Title: Rattus norvegicus Gstm6, Glutathione S-transferase

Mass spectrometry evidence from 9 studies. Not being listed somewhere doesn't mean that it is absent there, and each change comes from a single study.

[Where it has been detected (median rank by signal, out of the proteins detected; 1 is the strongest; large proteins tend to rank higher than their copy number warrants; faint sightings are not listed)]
• Sertoli cells [rank 41 of 4400 (1 study)]
• spermatocytes [rank 120 of 4300 (1 study)]
• testis [rank 220 of 4400 (2 studies, 66 to 380)]
• spermatids [rank 310 of 4200 (1 study)]
• lung [rank 340 of 5100 (1 study)]
• skeletal muscle [rank 320 of 3400 (1 study)]
• hippocampus [rank 3600 of 6700 (2 studies, 2500 to 4800)]
• bone marrow mesenchymal stromal cells [rank 3900 of 7300 (1 study)]
• frontal cortex [rank 4300 of 6700 (1 study)]
• neurointermediate lobe of pituitary [rank 4800 of 7300 (2 studies, 4400 to 5300)]

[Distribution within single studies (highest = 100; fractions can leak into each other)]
• testis 100, skeletal muscle 29, lung 26, kidney 18

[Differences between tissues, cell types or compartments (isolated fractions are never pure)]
• testis vs kidney, in Rattus norvegicus: 5.6x higher (n=4)